## Protein content of normal human breast tissue [1-409 of 2455]

Breast tissue from donors without cancer was analysed by label-free mass spectrometry as a reference for tissue from breast carcinomas. Normal breast is mostly fat and fibrous stroma, with a small share of ductal epithelium, so its protein content reflects adipocytes, connective tissue and blood as much as glandular cells.

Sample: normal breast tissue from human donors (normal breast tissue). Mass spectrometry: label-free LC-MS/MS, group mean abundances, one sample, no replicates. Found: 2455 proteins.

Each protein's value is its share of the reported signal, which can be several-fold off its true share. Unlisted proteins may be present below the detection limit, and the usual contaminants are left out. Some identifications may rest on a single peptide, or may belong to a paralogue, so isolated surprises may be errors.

VIM (Vimentin): 21000 ppm; TF (Serotransferrin): 14000 ppm; SERPINA1 (Alpha-1-antitrypsin): 14000 ppm; ACTA2 (Actin, aortic smooth muscle): 8800 ppm; ANXA2 (Annexin): 8700 ppm; COL6A3 (Collagen alpha-3(VI) chain): 7900 ppm; IGHG1 (Immunoglobulin heavy constant gamma 1): 7100 ppm; LUM (Lumican): 6300 ppm; APOA1 (Apolipoprotein A-I): 5600 ppm; C3 (Complement C3): 5400 ppm; H2BC15 (Histone H2B): 5400 ppm; AHNAK (Neuroblast differentiation-associated protein AHNAK): 5100 ppm; H4C1 (Histone H4): 4900 ppm; IGHA1 (Immunoglobulin heavy constant alpha 1): 4700 ppm; PRELP (Prolargin): 4000 ppm; HPX (Hemopexin): 3900 ppm.
EHD2 (EH domain-containing protein 2): 3400 ppm; ANXA1 (Annexin A1): 3100 ppm; PLIN1 (Perilipin-1): 3000 ppm; AOC3 (Amine oxidase [copper-containing] 3): 3000 ppm; GAPDH (Glyceraldehyde-3-phosphate dehydrogenase): 3000 ppm; COL14A1 (Collagen alpha-1(XIV) chain): 2800 ppm; H2AX (Histone H2AX): 2800 ppm; H2AC6 (Histone H2A type 1-C): 2700 ppm; LGALS1 (Galectin-1): 2600 ppm; COL6A1 (Collagen alpha-1(VI) chain): 2500 ppm; ANXA5 (Annexin A5): 2500 ppm; DCN (Decorin): 2500 ppm; ADH1B (All-trans-retinol dehydrogenase [NAD(+)] ADH1B): 2400 ppm; FASN (Fatty acid synthase): 2300 ppm; ACTB (Actin, cytoplasmic 1): 2300 ppm; A2M (Alpha-2-macroglobulin): 2200 ppm.
H3C1 (Histone H3.1): 2200 ppm; HP (Haptoglobin): 2100 ppm; ANXA6 (Annexin A6): 2100 ppm; LMNA (Lamin A/C): 2000 ppm; FLNA (Filamin-A): 1900 ppm; OGN (Mimecan): 1900 ppm; FABP4 (Fatty acid-binding protein, adipocyte): 1900 ppm; APOA2 (Apolipoprotein A-II): 1800 ppm; CP (Ceruloplasmin): 1700 ppm; MYH9 (Myosin heavy chain 9): 1700 ppm; ACTN1 (Alpha-actinin-1): 1700 ppm; CD36 (Platelet glycoprotein 4): 1600 ppm; CAVIN1 (Caveolae-associated protein 1): 1600 ppm; GPD1 (Glycerol-3-phosphate dehydrogenase [NAD(+)], cytoplasmic): 1600 ppm; YWHAZ (14-3-3 protein zeta/delta): 1500 ppm; HSPA5 (Endoplasmic reticulum chaperone BiP): 1500 ppm.
TUBB (Tubulin beta chain): 1500 ppm; SPTAN1 (Spectrin alpha chain, non-erythrocytic 1): 1500 ppm; ORM1 (Alpha-1-acid glycoprotein 1): 1500 ppm; HSPA1B (Heat shock 70 kDa protein 1B): 1400 ppm; ATP5F1B (ATP synthase F(1) complex subunit beta, mitochondrial): 1300 ppm; PPIA (Peptidyl-prolyl cis-trans isomerase A): 1300 ppm; PKM (Pyruvate kinase): 1300 ppm; IGHG3 (Immunoglobulin heavy constant gamma 3): 1300 ppm; CES1 (Liver carboxylesterase 1): 1200 ppm; KRT19 (Keratin, type I cytoskeletal 19): 1200 ppm; TKT (Transketolase): 1100 ppm; SERPINA3 (Alpha-1-antichymotrypsin): 1100 ppm; TUBA1A (Tubulin alpha-1A chain): 1000 ppm; IGHM (Immunoglobulin heavy constant mu): 990 ppm; S100A10 (Protein S100-A10): 990 ppm; EEF1A1 (Elongation factor 1-alpha 1): 970 ppm.
KRT8 (Keratin, type II cytoskeletal 8): 970 ppm; ACSL1 (Long-chain-fatty-acid--CoA ligase 1): 960 ppm; IGKC (Immunoglobulin kappa constant): 950 ppm; PRDX1 (Peroxiredoxin-1): 940 ppm; SPTBN1 (Spectrin beta chain, non-erythrocytic 1): 940 ppm; PRDX2 (Peroxiredoxin-2): 930 ppm; ENO1 (Alpha-enolase): 920 ppm; C4B (Complement C4-B): 920 ppm; CYB5R3 (cytochrome-b5 reductase): 900 ppm; ALDH2 (Aldehyde dehydrogenase, mitochondrial): 890 ppm; PRDX6 (Peroxiredoxin-6): 890 ppm; VCL (Vinculin): 880 ppm; TPI1 (Triosephosphate isomerase): 880 ppm; MYO1C (Unconventional myosin-Ic): 820 ppm; TLN1 (Talin-1): 790 ppm; IGHG2 (Immunoglobulin heavy constant gamma 2): 790 ppm.
TFB1M (Dimethyladenosine transferase 1, mitochondrial): 770 ppm; H1-3 (Histone H1.3): 730 ppm; TAGLN (Transgelin): 730 ppm; PGK1 (Phosphoglycerate kinase 1): 730 ppm; PLIN4 (Perilipin 4): 730 ppm; TPM1 (Tropomyosin 1): 730 ppm; GSN (Gelsolin): 700 ppm; IGLL5 (Immunoglobulin lambda like polypeptide 5): 700 ppm; CRYAB (Alpha-crystallin B chain): 690 ppm; COL6A2 (Collagen alpha-2(VI) chain): 690 ppm; ATP5F1A (ATP synthase F(1) complex subunit alpha, mitochondrial): 690 ppm; PLEC (Plectin): 690 ppm; HSP90B1 (Heat shock protein 90 beta family member 1): 680 ppm; FGG (Fibrinogen gamma chain): 670 ppm; P4HB (Protein disulfide-isomerase): 640 ppm; AKR1C2 (Aldo-keto reductase family 1 member C2): 620 ppm.
ZC3H12B (Probable ribonuclease ZC3H12B): 610 ppm; CS (Citrate synthase, mitochondrial): 610 ppm; EPHX1 (Epoxide hydrolase 1): 600 ppm; CLTC (Clathrin heavy chain): 600 ppm; WDR1 (WD repeat domain 1): 590 ppm; APOB (Apolipoprotein B-100): 590 ppm; ACTN4 (Alpha-actinin-4): 590 ppm; HSP90AB1 (Heat shock protein HSP 90-beta): 590 ppm; BGN (Biglycan): 580 ppm; YWHAE (14-3-3 protein epsilon): 580 ppm; HSPB1 (Heat shock protein beta-1): 570 ppm; LDHA (L-lactate dehydrogenase A chain): 570 ppm; ADH1C (Alcohol dehydrogenase 1C): 560 ppm; CAT (Catalase): 560 ppm; LDHB (L-lactate dehydrogenase): 560 ppm; TPM4 (Tropomyosin alpha-4 chain): 550 ppm.
MYL6 (Myosin light chain 6): 550 ppm; LAMA4 (Laminin subunit alpha-4): 540 ppm; HSPA8 (Heat shock cognate 71 kDa protein): 540 ppm; PDIA3 (Protein disulfide-isomerase A3): 540 ppm; LAMB2 (Laminin subunit beta-2): 530 ppm; EEF2 (Elongation factor 2): 510 ppm; EEF1G (Elongation factor 1-gamma): 500 ppm; ALDH1A1 (Aldehyde dehydrogenase 1A1): 500 ppm; FGA (Fibrinogen alpha chain): 490 ppm; IQGAP1 (Ras GTPase-activating-like protein IQGAP1): 490 ppm; FGB (Fibrinogen beta chain): 480 ppm; SERPING1 (Plasma protease C1 inhibitor): 480 ppm; CELSR3 (Cadherin EGF LAG seven-pass G-type receptor 3): 470 ppm; ALDOA (Fructose-bisphosphate aldolase A): 460 ppm; ASPN (Asporin): 460 ppm; CA1 (Carbonic anhydrase 1): 450 ppm.
GSTP1 (Glutathione S-transferase P): 450 ppm; HSPD1 (60 kDa heat shock protein, mitochondrial): 450 ppm; CAV1 (Caveolin-1): 440 ppm; SERPINC1 (Antithrombin-III): 440 ppm; CALM2 (Calmodulin 2): 430 ppm; HADH (Hydroxyacyl-CoA dehydrogenase): 410 ppm; LIPE (Hormone-sensitive lipase): 410 ppm; MDH1 (Malate dehydrogenase): 410 ppm; HADHA (enoyl-CoA hydratase): 410 ppm; SOD3 (Extracellular superoxide dismutase [Cu-Zn]): 410 ppm; FLNB (Filamin-B): 400 ppm; ITIH2 (Inter-alpha-trypsin inhibitor heavy chain H2): 400 ppm; PEBP1 (Phosphatidylethanolamine-binding protein 1): 400 ppm; APOA4 (Apolipoprotein A-IV): 400 ppm; ORM2 (Alpha-1-acid glycoprotein 2): 400 ppm; MSN (Moesin): 390 ppm.
KRT7 (Keratin, type II cytoskeletal 7): 390 ppm; ITGB1 (Integrin beta): 390 ppm; AFM (Afamin): 390 ppm; A1BG (Alpha-1B-glycoprotein): 380 ppm; PPIB (Peptidyl-prolyl cis-trans isomerase B): 380 ppm; GC (Vitamin D-binding protein): 370 ppm; SELENBP1 (Methanethiol oxidase): 360 ppm; CFH (Complement factor H): 360 ppm; APOD (Apolipoprotein D): 350 ppm; MDH2 (Malate dehydrogenase, mitochondrial): 350 ppm; TAGLN2 (Transgelin-2): 340 ppm; DBI (Diazepam binding inhibitor, acyl-CoA binding protein): 340 ppm; FHL1 (Four and a half LIM domains 1): 330 ppm; IDH2 (Isocitrate dehydrogenase [NADP], mitochondrial): 330 ppm; HNRNPA2B1 (Heterogeneous nuclear ribonucleoproteins A2/B1): 320 ppm; APOH (Beta-2-glycoprotein 1): 320 ppm.
CAVIN3 (Caveolae associated protein 3): 320 ppm; HBD (Hemoglobin subunit delta): 310 ppm; HNRNPK (Heterogeneous nuclear ribonucleoprotein K): 310 ppm; NCL (Nucleolin): 310 ppm; GDI2 (Rab GDP dissociation inhibitor beta): 310 ppm; B4E1Z4 (Complement C2): 300 ppm; ZNF257 (Zinc finger protein 257): 300 ppm; LAMC1 (Laminin subunit gamma-1): 300 ppm; AGT (Angiotensinogen): 300 ppm; CANX (Calnexin): 300 ppm; VCP (Transitional endoplasmic reticulum ATPase): 290 ppm; CTSD (Cathepsin D): 290 ppm; JCHAIN (Immunoglobulin J chain): 280 ppm; B2M (Beta-2-microglobulin): 280 ppm; MIF (Macrophage migration inhibitory factor): 280 ppm; GANAB (Neutral alpha-glucosidase AB): 280 ppm.
CFL1 (Cofilin 1): 280 ppm; ITIH4 (ITIH4 protein): 280 ppm; ACO2 (Aconitase 2): 270 ppm; MCAM (Cell surface glycoprotein MUC18): 270 ppm; PRDX5 (Peroxiredoxin-5, mitochondrial): 270 ppm; TUBA1C (Tubulin alpha chain): 270 ppm; GLUD1 (Glutamate dehydrogenase 1, mitochondrial): 270 ppm; UGP2 (UTP--glucose-1-phosphate uridylyltransferase): 270 ppm; SOD1 (Superoxide dismutase [Cu-Zn]): 270 ppm; ECHS1 (Enoyl-CoA hydratase, mitochondrial): 260 ppm; S100A11 (Protein S100-A11): 260 ppm; GNAI2 (Guanine nucleotide-binding protein G(i) subunit alpha-2): 250 ppm; SLC25A5 (ADP/ATP translocase 2): 250 ppm; VDAC1 (Non-selective voltage-gated ion channel VDAC1): 250 ppm; HSPB6 (Heat shock protein beta-6): 250 ppm; MGLL (Monoglyceride lipase): 250 ppm.
PTBP1 (Polypyrimidine tract-binding protein 1): 250 ppm; ALDH9A1 (4-trimethylaminobutyraldehyde dehydrogenase): 240 ppm; NPM1 (Nucleophosmin): 240 ppm; NME1-NME2 (Nucleoside diphosphate kinase): 240 ppm; PFN1 (Profilin-1): 240 ppm; PARK7 (Parkinson disease protein 7): 230 ppm; KNG1 (Kininogen-1): 230 ppm; H2AC18 (Histone H2A type 2-A): 230 ppm; KRT18 (Keratin, type I cytoskeletal 18): 230 ppm; RAB1A (Ras-related protein Rab-1A): 230 ppm; MYL9 (Myosin regulatory light polypeptide 9): 220 ppm; FABP5 (Fatty acid-binding protein 5): 220 ppm; H1-0 (Histone H1.0): 220 ppm; RPS3 (Small ribosomal subunit protein uS3): 220 ppm; SERPINH1 (Serpin H1): 220 ppm; PRXL2A (Peroxiredoxin-like 2A): 220 ppm.
LGALS3 (Galectin-3): 220 ppm; IGHV3-72 (Immunoglobulin heavy variable 3-72): 220 ppm; S100A6 (Protein S100-A6): 220 ppm; VAT1 (Synaptic vesicle membrane protein VAT-1 homolog): 210 ppm; PGAM1 (Phosphoglycerate mutase 1): 210 ppm; PDIA6 (Protein disulfide-isomerase A6): 210 ppm; DPYSL2 (Dihydropyrimidinase like 2): 210 ppm; RAP1B (Ras-related protein Rap-1b): 210 ppm; IGLC2 (Immunoglobulin lambda constant 2): 210 ppm; ACAA2 (3-ketoacyl-CoA thiolase, mitochondrial): 210 ppm; CAP1 (Adenylyl cyclase-associated protein 1): 210 ppm; ARHGDIB (Rho GDP-dissociation inhibitor 2): 210 ppm; LAMB1 (Laminin subunit beta-1): 210 ppm; YWHAQ (14-3-3 protein theta): 210 ppm; IDH1 (Isocitrate dehydrogenase [NADP] cytoplasmic): 210 ppm; YWHAB (14-3-3 protein beta/alpha): 200 ppm.
F2 (Prothrombin): 200 ppm; GPI (Glucose-6-phosphate isomerase): 200 ppm; POSTN (Periostin): 200 ppm; PSAP (Prosaposin): 200 ppm; PLG (Plasminogen): 200 ppm; HSPE1 (10 kDa heat shock protein, mitochondrial): 200 ppm; HNRNPU (Heterogeneous nuclear ribonucleoprotein U): 200 ppm; ITIH1 (Inter-alpha-trypsin inhibitor heavy chain H1): 200 ppm; TLN2 (Talin-2): 200 ppm; CYB5A (Cytochrome b5): 200 ppm; PGM1 (Phosphoglucomutase 1): 200 ppm; XRCC5 (X-ray repair cross-complementing protein 5): 200 ppm; NAPRT (Nicotinate phosphoribosyltransferase): 200 ppm; TGFBI (Transforming growth factor-beta-induced protein ig-h3): 190 ppm; YWHAG (14-3-3 protein gamma): 190 ppm; HNRNPD (Heterogeneous nuclear ribonucleoprotein D0): 190 ppm.
CALR (Calreticulin): 190 ppm; TALDO1 (Transaldolase): 190 ppm; PHB2 (Prohibitin-2): 180 ppm; S100A4 (Protein S100-A4): 180 ppm; RPN1 (Dolichyl-diphosphooligosaccharide--protein glycosyltransferase subunit 1): 180 ppm; AHSG (Alpha-2-HS-glycoprotein): 180 ppm; TNXB (Tenascin XB): 180 ppm; MGST1 (Microsomal glutathione S-transferase 1): 180 ppm; MAOA (Amine oxidase [flavin-containing] A): 180 ppm; ADH5 (Alcohol dehydrogenase class-3): 180 ppm; EIF4A1 (Eukaryotic initiation factor 4A-I): 180 ppm; HRG (Histidine-rich glycoprotein): 180 ppm; IGHA2 (Immunoglobulin heavy constant alpha 2): 180 ppm; DYNC1H1 (Dynein cytoplasmic 1 heavy chain 1): 180 ppm; RHOA (Transforming protein RhoA): 170 ppm; PHB1 (Prohibitin 1): 170 ppm.
SERPINF1 (Pigment epithelium-derived factor): 170 ppm; HSPG2 (Basement membrane-specific heparan sulfate proteoglycan core protein): 170 ppm; NT5C3B (7-methylguanosine phosphate-specific 5'-nucleotidase): 170 ppm; COL18A1 (Collagen alpha-1(XVIII) chain): 170 ppm; ALAD (Delta-aminolevulinic acid dehydratase): 170 ppm; TCF7L2 (Transcription factor 7-like 2): 160 ppm; UBA1 (Ubiquitin-like modifier-activating enzyme 1): 160 ppm; COL6A6 (Collagen alpha-6(VI) chain): 160 ppm; CSMD3 (CUB and sushi domain-containing protein 3): 160 ppm; MYOF (Myoferlin): 160 ppm; ACTR3 (Actin-related protein 3): 160 ppm; ACADVL (Very long-chain specific acyl-CoA dehydrogenase, mitochondrial): 160 ppm; ACO1 (Cytoplasmic aconitate hydratase): 160 ppm; TTR (Transthyretin): 160 ppm; HADHB (Trifunctional enzyme subunit beta, mitochondrial): 160 ppm; TNS1 (Tensin 1): 160 ppm.
CYCS (Cytochrome c): 160 ppm; CBR1 (Carbonyl reductase [NADPH] 1): 150 ppm; S100B (Protein S100-B): 150 ppm; ARL6IP5 (PRA1 family protein 3): 150 ppm; AKR1C3 (Aldo-keto reductase family 1 member C3): 150 ppm; CAPNS1 (Calpain small subunit 1): 150 ppm; MACROH2A1 (Core histone macro-H2A.1): 150 ppm; CA2 (Carbonic anhydrase 2): 150 ppm; TXN (Thioredoxin): 150 ppm; AKR1A1 (Aldo-keto reductase family 1 member A1): 150 ppm; RTN4 (Reticulon-4): 150 ppm; TMEM198 (Transmembrane protein 198): 150 ppm; RNH1 (Ribonuclease inhibitor): 150 ppm; PRDX3 (Thioredoxin-dependent peroxide reductase, mitochondrial): 150 ppm; GSTM3 (Glutathione S-transferase Mu 3): 150 ppm; IGKV3-20 (Immunoglobulin kappa variable 3-20): 150 ppm.
HNRNPA3 (Heterogeneous nuclear ribonucleoprotein A3): 140 ppm; MFAP4 (Microfibril associated protein 4): 140 ppm; GLO1 (Lactoylglutathione lyase): 140 ppm; SERPIND1 (Heparin cofactor 2): 140 ppm; SEPTIN7 (Septin): 140 ppm; MYH11 (Myosin-11): 140 ppm; PTPRQ (protein-tyrosine-phosphatase): 140 ppm; LMNB2 (Lamin-B2): 140 ppm; PYGB (Glycogen phosphorylase, brain form): 140 ppm; TMSB4X (Thymosin beta-4): 140 ppm; MT-CO2 (Cytochrome c oxidase subunit 2): 130 ppm; BLVRB (Flavin reductase (NADPH)): 130 ppm; TXNDC5 (Thioredoxin domain-containing protein 5): 130 ppm; PGD (6-phosphogluconate dehydrogenase, decarboxylating): 130 ppm; ASPH (Aspartyl/asparaginyl beta-hydroxylase): 130 ppm; RPN2 (Ribophorin II): 130 ppm.
CFD (Complement factor D): 130 ppm; HSP90AA1 (Heat shock protein HSP 90-alpha): 130 ppm; RPS16 (Small ribosomal subunit protein uS9): 130 ppm; AZGP1 (Zinc-alpha-2-glycoprotein): 130 ppm; GNB2 (Guanine nucleotide-binding protein G(I)/G(S)/G(T) subunit beta-2): 130 ppm; CSRP1 (Cysteine and glycine-rich protein 1): 130 ppm; PYGL (Glycogen phosphorylase, liver form): 120 ppm; PCBP1 (Poly(rC)-binding protein 1): 120 ppm; EIF5A (Eukaryotic translation initiation factor 5A): 120 ppm; RPLP2 (Large ribosomal subunit protein P2): 120 ppm; NID1 (Nidogen-1): 120 ppm; PPP2R1A (Protein phosphatase 2 scaffold subunit Aalpha): 120 ppm; ESYT1 (Extended synaptotagmin-1): 120 ppm; SYNCRIP (Heterogeneous nuclear ribonucleoprotein Q): 120 ppm; CSTB (Cystatin-B): 120 ppm; ANXA11 (Annexin A11): 120 ppm.
SORBS1 (Sorbin and SH3 domain-containing protein 1): 120 ppm; ALDOC (Fructose-bisphosphate aldolase C): 110 ppm; RAB7A (RAB7A, member RAS oncogene family): 110 ppm; XRCC6 (X-ray repair cross-complementing protein 6): 110 ppm; HNRNPA1 (Heterogeneous nuclear ribonucleoprotein A1): 110 ppm; CCT2 (T-complex protein 1 subunit beta): 110 ppm; DDX39B (Spliceosome RNA helicase DDX39B): 110 ppm; CDC42 (Cell division control protein 42 homolog): 110 ppm; GPX1 (Glutathione peroxidase 1): 110 ppm; TUFM (Elongation factor Tu, mitochondrial): 110 ppm; RPS19 (Small ribosomal subunit protein eS19): 110 ppm; NPEPPS (Puromycin-sensitive aminopeptidase): 110 ppm; DECR1 (2,4-dienoyl-CoA reductase [(3E)-enoyl-CoA-producing], mitochondrial): 110 ppm; A0A0J9YY99 (Ig-like domain-containing protein): 110 ppm; OGDH (oxoglutarate dehydrogenase (succinyl-transferring)): 110 ppm; VDAC2 (Non-selective voltage-gated ion channel VDAC2): 100 ppm.
RACK1 (Small ribosomal subunit protein RACK1): 100 ppm; ST13 (Hsc70-interacting protein): 100 ppm; TPP1 (Tripeptidyl-peptidase 1): 100 ppm; ABHD14B (Putative protein-lysine deacylase ABHD14B): 100 ppm; F13A1 (Coagulation factor XIII A chain): 100 ppm; HSPA9 (Stress-70 protein, mitochondrial): 100 ppm; H3-3A (Histone H3.3): 100 ppm; ACAT1 (Acetyl-CoA acetyltransferase 1): 100 ppm; FBN1 (Fibrillin-1): 100 ppm; RPS4X (Small ribosomal subunit protein eS4, X isoform): 100 ppm; SLC4A1 (Band 3 anion transport protein): 100 ppm; CNN1 (Calponin-1): 99 ppm; UBE2N (Ubiquitin-conjugating enzyme E2 N): 99 ppm; ETFB (Electron transfer flavoprotein subunit beta): 99 ppm; RPS18 (Small ribosomal subunit protein uS13): 98 ppm; ARPC4-TTLL3 (Actin-related protein 2/3 complex subunit 4): 98 ppm.
YES1 (Tyrosine-protein kinase): 97 ppm; CAPZA1 (F-actin-capping protein subunit alpha-1): 97 ppm; CALB2 (Calretinin): 96 ppm; HP1BP3 (Heterochromatin protein 1-binding protein 3): 96 ppm; LGALS3BP (Galectin-3-binding protein): 96 ppm; ARHGAP1 (Rho GTPase-activating protein 1): 95 ppm; APOE (Apolipoprotein E): 95 ppm; NQO1 (NAD(P)H dehydrogenase [quinone] 1): 95 ppm; H2AZ1 (Histone H2A.Z): 94 ppm; IGHV3-7 (Immunoglobulin heavy variable 3-7): 93 ppm; PPP1CA (Serine/threonine-protein phosphatase PP1-alpha catalytic subunit): 93 ppm; FN1 (Fibronectin): 92 ppm; CAPZB (F-actin-capping protein subunit beta): 92 ppm; S100A1 (Protein S100): 92 ppm; CLIC1 (Chloride intracellular channel protein 1): 92 ppm; SEPTIN2 (Septin-2): 92 ppm.
LTA4H (Leukotriene A-4 hydrolase): 91 ppm; PRKAR2B (cAMP-dependent protein kinase type II-beta regulatory subunit): 91 ppm; ANXA3 (Annexin A3): 90 ppm; RPSA (40S ribosomal protein SA): 90 ppm; SERPINA6 (Corticosteroid-binding globulin): 89 ppm; COL12A1 (Collagen alpha-1(XII) chain): 89 ppm; HNRNPC (Heterogeneous nuclear ribonucleoproteins C1/C2): 89 ppm; NNT (NAD(P) transhydrogenase, mitochondrial): 89 ppm; DDX17 (RNA helicase): 89 ppm; CAND1 (Cullin-associated NEDD8-dissociated protein 1): 88 ppm; PSME1 (Proteasome activator complex subunit 1): 88 ppm; IGKV4-1 (Immunoglobulin kappa variable 4-1): 88 ppm; UQCRC2 (Cytochrome b-c1 complex subunit 2, mitochondrial): 88 ppm; RPS25 (Small ribosomal subunit protein eS25): 88 ppm; CAVIN2 (Caveolae-associated protein 2): 87 ppm; KPNB1 (Importin subunit beta-1): 86 ppm.
LRP1 (Prolow-density lipoprotein receptor-related protein 1): 86 ppm; LCP1 (Plastin-2): 86 ppm; ESD (S-formylglutathione hydrolase): 85 ppm; CLEC3B (Tetranectin): 85 ppm; TMEM43 (Transmembrane protein 43): 85 ppm; PIGR (Polymeric immunoglobulin receptor): 85 ppm; GRHPR (Glyoxylate reductase/hydroxypyruvate reductase): 85 ppm; TMED10 (Transmembrane emp24 domain-containing protein 10): 84 ppm; RPS10 (Small ribosomal subunit protein eS10): 84 ppm; CCT3 (T-complex protein 1 subunit gamma): 84 ppm; RPS13 (Small ribosomal subunit protein uS15): 82 ppm; SEPTIN9 (Septin-9): 82 ppm; MYLK (Myosin light chain kinase, smooth muscle): 82 ppm; ANP32A (Acidic leucine-rich nuclear phosphoprotein 32 family member A): 82 ppm; DPYSL3 (Dihydropyrimidinase-related protein 3): 81 ppm; CAPN1 (Calpain-1 catalytic subunit): 81 ppm.
RAB11B (Ras-related protein Rab-11B): 81 ppm; ATP5PO (ATP synthase peripheral stalk subunit OSCP, mitochondrial): 81 ppm; PDHA1 (Pyruvate dehydrogenase E1 component subunit alpha): 80 ppm; RPS12 (Small ribosomal subunit protein eS12): 80 ppm; UQCRC1 (Cytochrome b-c1 complex subunit 1, mitochondrial): 80 ppm; IGHD (Immunoglobulin heavy constant delta): 80 ppm; GPNMB (Glycoprotein nmb): 80 ppm; DLST (Dihydrolipoyllysine-residue succinyltransferase component of 2-oxoglutarate dehydrogenase complex, mitochondrial): 80 ppm; PHGDH (D-3-phosphoglycerate dehydrogenase): 80 ppm.

Blood-borne proteins lead the list: albumin, haemoglobin, transferrin, alpha-1-antitrypsin, complement C3 and immunoglobulins all come from the blood and interstitial fluid the tissue holds. Stromal matrix components (collagen VI and XIV, lumican, decorin, prolargin, mimecan) and adipocyte proteins such as perilipin-1, FABP4, ADH1B, GPD1 and CD36 are prominent, as expected for a fat-rich gland.